Small molecules identified in raw quinoa seeds (Chenopodium quinoa)

Raw quinoa seeds were frozen, extracted with ethanol and analysed by reverse-phase liquid chromatography with tandem mass spectrometry in positive ion mode. Compounds were named by library matching of fragment spectra, as part of a broad survey of foods.

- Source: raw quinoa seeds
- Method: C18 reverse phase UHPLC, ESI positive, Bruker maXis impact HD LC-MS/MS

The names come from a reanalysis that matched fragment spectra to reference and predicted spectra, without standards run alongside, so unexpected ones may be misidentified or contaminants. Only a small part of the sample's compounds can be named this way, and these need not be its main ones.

- Arginine
- Feruloyltyramine
- Glycerophosphocholine
- Phenylalanine
- Tryptophan
- Tyrosine

Feruloyltyramine is a hydroxycinnamic acid amide found in many plants. The other identifications are common amino acids and glycerophosphocholine, a breakdown product of membrane phospholipids.